**Tung oil versus BSA vehicle in mouse mPDAC1 pancreatic cancer cells cultured in tumour interstitial fluid medium: lipidome changes**

Mouse pancreatic cancer cells (mPDAC1, Kras G12D; Trp53-null) were grown in TIFM, a medium modelled on pancreatic tumour interstitial fluid that is low in arginine, which suppresses SREBP1-driven synthesis of saturated and monounsaturated fatty acids. The cells were given tung oil, rich in the conjugated 18:3 fatty acid alpha-eleostearic acid, conjugated to BSA, or fatty acid-free BSA, for 24 hours. Lipids were profiled by reversed-phase LC-MS/MS in positive ion mode.

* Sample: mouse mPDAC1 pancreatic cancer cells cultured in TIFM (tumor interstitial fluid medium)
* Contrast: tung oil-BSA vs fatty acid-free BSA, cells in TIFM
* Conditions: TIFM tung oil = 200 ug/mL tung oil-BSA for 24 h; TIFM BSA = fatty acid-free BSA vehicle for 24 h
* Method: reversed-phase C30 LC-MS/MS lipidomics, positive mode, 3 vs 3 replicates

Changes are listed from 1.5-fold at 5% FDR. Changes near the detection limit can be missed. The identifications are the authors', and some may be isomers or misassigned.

Of 702 compounds compared, 121 were higher and 37 lower in “TIFM tung oil” than in “TIFM BSA”.

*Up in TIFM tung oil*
* PC 33:5 [840x, 3/3 agree, q=1e-05]
* PC 33:6 [500x, 3/3 agree, q=3e-06]
* DG 16:0_18:3 [430x, 3/3 agree, q=5e-06]
* PC 37:9 [400x, 3/3 agree, q=8e-06]
* PE 18:3_18:2 [400x, 3/3 agree, q=2e-05]
* PE 40:9 [370x, 3/3 agree, q=5e-06]
* PE 18:3_16:0 [270x, 3/3 agree, q=2e-05]
* PC 35:3 [220x, 3/3 agree, q=5e-07]
* HexCer 42:4;O2 [220x, 3/3 agree, q=0.0003]
* PC O-32:3 [88x, 3/3 agree, q=2e-06]
* PC 36:7 [86x, 3/3 agree, q=3e-05]
* PC 32:3 [68x, 3/3 agree, q=3e-05]
* TG 16:0_18:3_20:0 [50x, 3/3 agree, q=1e-05]
* PC O-37:9 [46x, 3/3 agree, q=1e-05]
* TG 16:0_18:0_18:3 [42x, 3/3 agree, q=2e-05]
* PE 18:3_20:4 [36x, 3/3 agree, q=3e-06]
* TG 12:0_18:3_20:0 [32x, 3/3 agree, q=1e-05]
* PC O-40:8 [27x, 3/3 agree, q=2e-05]
* TG O-16:0_16:0_18:3 [22x, 3/3 agree, q=3e-05]
* PC P-13:1_22:6 [19x, 3/3 agree, q=1e-05]
* PC 32:4 [19x, 3/3 agree, q=0.0004]
* PE P-18:3/20:4 [18x, 3/3 agree, q=1e-05]
* PC 34:5 [14x, 3/3 agree, q=3e-06]
* TG 12:0_16:3_20:0 [14x, 3/3 agree, q=2e-05]
* TG 52:7 [12x, 3/3 agree, q=7e-05]
* PE P-16:1/22:5 [11x, 3/3 agree, q=1e-05]
* PC 30:3 [8.1x, 3/3 agree, q=7e-05]
* TG 18:1_20:2_22:5 [7.7x, 3/3 agree, q=0.002]
* PC O-18:4/20:3 [6.5x, 3/3 agree, q=3e-05]
* TG 14:1_18:1_22:6 [6.2x, 3/3 agree, q=1e-05]
* PC O-38:7 [5.8x, 3/3 agree, q=7e-05]
* DG O-18:1_22:6 [5.3x, 2/2 agree, q=0.004]
* PC 37:8 [5x, 3/3 agree, q=0.0001]
* PE 40:8 [4.9x, 3/3 agree, q=4e-05]
* PE 34:4 [4.9x, 3/3 agree, q=4e-05]
* TG O-18:1_16:0_16:3 [4.5x, 3/3 agree, q=0.0003]
* TG 18:1_18:4_20:4 [4.3x, 3/3 agree, q=4e-05]
* TG 16:1_18:0_18:3 [4.3x, 3/3 agree, q=1e-05]
* PC 16:3_16:0 [4.2x, 3/3 agree, q=4e-05]
* TG O-16:0_16:0_20:4 [3.6x, 3/3 agree, q=0.0005]
* DG 18:0_18:2 [3.3x, 3/3 agree, q=0.001]
* TG 18:1_18:3_20:4 [3.2x, 3/3 agree, q=5e-05]
* DG 16:0_20:4 [3x, 3/3 agree, q=0.002]
* TG O-4:0_14:0_20:3 [3x, 3/3 agree, q=0.002]
* TG P-6:0_16:3_18:0 [2.9x, 3/3 agree, q=0.0008]
* PC 18:2_18:1 [2.7x, 3/3 agree, q=0.0002]
* TG 14:0_18:0_20:3 [2.6x, 3/3 agree, q=0.002]
* DG 18:0_22:5 [2.6x, 3/3 agree, q=0.004]
* DG 16:0_20:3 [2.5x, 3/3 agree, q=0.003]
* PE 18:1_20:5 [2.5x, 3/3 agree, q=0.0001]
* TG 13:1_18:1_23:2 [2.5x, 3/3 agree, q=0.001]
* DG 18:0_20:3 [2.5x, 3/3 agree, q=0.004]
* PE O-34:4 [2.4x, 3/3 agree, q=0.002]
* TG 22:6_34:4 [2.4x, 3/3 agree, q=0.01]
* DG 18:1_22:6 [2.3x, 3/3 agree, q=0.005]
* DG 17:0_20:4 [2.3x, 3/3 agree, q=0.01]
* DG 18:0_20:5 [2.2x, 3/3 agree, q=0.02]
* TG O-16:0_18:0_20:4 [2.2x, 3/3 agree, q=0.05]
* TG 18:0_20:4_20:5 [2.2x, 3/3 agree, q=0.004]
* TG 16:1_16:1_18:3 [2.2x, 3/3 agree, q=0.001]
* PE 38:4 [2.2x, 3/3 agree, q=0.002]
* PC 40:8 [2.1x, 3/3 agree, q=0.0009]
* PE 20:5_16:0 [2.1x, 3/3 agree, q=0.002]
* TG 18:1_18:3_22:5 [2.1x, 3/3 agree, q=0.0006]
* TG 16:0_18:2_20:4 [2.1x, 3/3 agree, q=0.0006]
* DG 16:0_22:6 [2x, 3/3 agree, q=0.008]
* PC 34:3 [2x, 3/3 agree, q=0.0005]
* PC 32:2 [2x, 3/3 agree, q=0.0005]
* PC 40:7 [2x, 3/3 agree, q=0.001]
* DG 18:0_20:4 [2x, 3/3 agree, q=0.04]
* TG 18:0_18:1_18:3 [2x, 3/3 agree, q=0.003]
* PC 38:6 [2x, 3/3 agree, q=0.002]
* PC 15:1_22:6 [1.9x, 3/3 agree, q=0.01]
* TG O-10:0_8:0_20:4 [1.9x, 3/3 agree, q=0.02]
* TG 18:0_18:1_18:2 [1.9x, 3/3 agree, q=0.03]
* DG 18:1_18:2 [1.9x, 3/3 agree, q=0.01]
* PE 36:3 [1.8x, 3/3 agree, q=0.0008]
* TG O-32:1_22:6 [1.8x, 3/3 agree, q=0.03]
* PC 36:5 [1.8x, 3/3 agree, q=0.004]
* TG O-18:0_14:1_16:1 [1.8x, 3/3 agree, q=0.01]
* PC P-39:10 [1.8x, 3/3 agree, q=0.03]
* TG 14:0_18:1_24:3 [1.8x, 3/3 agree, q=0.02]
* TG P-9:0_9:0_20:3 [1.8x, 3/3 agree, q=0.03]
* TG 16:0_17:0_20:4 [1.8x, 3/3 agree, q=0.01]
* DG 16:0_18:1 [1.8x, 3/3 agree, q=0.02]
* TG 18:2_20:3_20:4 [1.8x, 3/3 agree, q=0.004]
* TG P-8:0_10:0_20:4 [1.8x, 3/3 agree, q=0.02]
* TG 16:1_16:1_18:1 [1.7x, 3/3 agree, q=0.002]
* TG 14:1_44:7 [1.7x, 3/3 agree, q=0.002]
* TG 12:1_18:1_22:0 [1.7x, 3/3 agree, q=0.01]
* PE P-18:1_16:1 [1.7x, 3/3 agree, q=0.01]
* SM 42:4;O2 [1.7x, 3/3 agree, q=0.02]
* Cer 18:1;O2/20:0 [1.7x, 3/3 agree, q=0.03]
* PC 33:3 [1.6x, 3/3 agree, q=0.003]
* HexCer 38:1;O2 [1.6x, 3/3 agree, q=0.004]
* TG 18:0_18:0_20:4 [1.6x, 3/3 agree, q=0.006]
* HexCer 20:0;O2/20:4 [1.6x, 3/3 agree, q=0.004]
* PC 18:1_17:2 [1.6x, 3/3 agree, q=0.01]
* DG 18:1_18:1 [1.6x, 3/3 agree, q=0.05]
* TG P-6:0_12:0_18:1 [1.6x, 3/3 agree, q=0.05]
* PE O-14:1_18:2 [1.6x, 3/3 agree, q=0.01]
* TG 18:1_18:1_20:5 [1.6x, 3/3 agree, q=0.01]
* TG O-4:0_16:0_18:4 [1.6x, 3/3 agree, q=0.04]
* PC 38:3 [1.5x, 3/3 agree, q=0.007]
* TG 19:1_35:4 [1.5x, 3/3 agree, q=0.005]
* TG 18:1_18:2_22:5 [1.5x, 3/3 agree, q=0.006]
* PC 18:2_16:0 [1.5x, 3/3 agree, q=0.01]
* PC 34:4 [1.5x, 3/3 agree, q=0.01]
* PC 35:2 [1.5x, 3/3 agree, q=0.02]
* TG 16:1_17:1_18:1 [1.5x, 3/3 agree, q=0.01]
* TG O-29:4_7:0_16:1 [1.5x, 3/3 agree, q=0.02]
* TG 18:0_36:3 [1.5x, 3/3 agree, q=0.05]
* PE 20:4_16:0 [1.5x, 3/3 agree, q=0.006]

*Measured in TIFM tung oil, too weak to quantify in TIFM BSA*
* PC 38:7 [3/3 replicates]
* TG 18:2_18:3_18:4 [3/3 replicates]
* PE O-16:1_18:3 [3/3 replicates]
* Cer 18:1;O2/22:3 [3/3 replicates]
* PC 34:6 [3/3 replicates]
* TG 16:1_18:2_18:3 [3/3 replicates]
* TG 14:0_16:0_22:6 [3/3 replicates]
* TG 18:0_20:0_20:6 [3/3 replicates]

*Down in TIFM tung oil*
* TG 22:6_40:0 [11x, 3/3 agree, q=0.02]
* PC 40:0 [3.7x, 3/3 agree, q=4e-05]
* PC 44:1 [3.6x, 3/3 agree, q=0.0004]
* PC 44:2 [3.6x, 3/3 agree, q=0.0002]
* PC 42:1 [3.2x, 3/3 agree, q=0.0002]
* PC 42:2 [3.1x, 3/3 agree, q=5e-05]
* PC 38:0 [3.1x, 3/3 agree, q=7e-05]
* MG O-24:6 [2.9x, 3/3 agree, q=0.02]
* TG 16:0_22:6_24:1 [2.6x, 3/3 agree, q=0.04]
* PC 44:6 [2.5x, 3/3 agree, q=0.004]
* CE 24:6 [2.3x, 3/3 agree, q=0.007]
* PE 42:1 [2.2x, 3/3 agree, q=0.009]
* Cer 18:2;O2/24:0 [2.1x, 3/3 agree, q=0.001]
* PC O-13:0/22:1 [2.1x, 3/3 agree, q=0.04]
* PC 42:7 [1.9x, 3/3 agree, q=0.004]
* PC 42:4 [1.9x, 3/3 agree, q=0.004]
* PC 42:3 [1.9x, 3/3 agree, q=0.02]
* PC 44:5 [1.8x, 3/3 agree, q=0.01]
* HexCer 18:2;O2/24:0 [1.8x, 3/3 agree, q=0.004]
* PC 40:2 [1.8x, 3/3 agree, q=0.004]
* BMP 22:6_22:6 [1.8x, 3/3 agree, q=0.03]
* PC 36:0 [1.8x, 3/3 agree, q=0.002]
* SM 42:3;O2 [1.8x, 3/3 agree, q=0.04]
* PE 34:0 [1.7x, 3/3 agree, q=0.004]
* SM 43:4;O2 [1.7x, 3/3 agree, q=0.05]
* PC 36:6 [1.7x, 3/3 agree, q=0.01]
* PC 40:4 [1.7x, 3/3 agree, q=0.01]
* Cer 18:2;O2/23:0 [1.6x, 3/3 agree, q=0.01]
* PC O-38:5 [1.6x, 3/3 agree, q=0.005]
* PC 38:1 [1.6x, 3/3 agree, q=0.007]
* PC 39:2 [1.6x, 3/3 agree, q=0.02]
* PC 18:1_20:1 [1.6x, 3/3 agree, q=0.004]
* PE 38:1 [1.6x, 3/3 agree, q=0.03]
* PE 32:2 [1.5x, 3/3 agree, q=0.02]
* PC O-36:4 [1.5x, 3/3 agree, q=0.005]
* PC 29:2 [1.5x, 3/3 agree, q=0.03]
* PC 20:4_18:0 [1.5x, 3/3 agree, q=0.02]

Lipids carrying an 18:3 chain rise steeply, including DG 16:0_18:3, PE 18:3_16:0, PE 18:3_18:2 and TG 16:0_18:0_18:3, indicating incorporation of the oil's fatty acid into phospholipids and storage lipids. Decreases are smaller and fall mostly on PC species with long combined acyl chains, such as PC 40:0 and PC 44:1. The annotations do not distinguish eleostearic acid from other 18:3 isomers.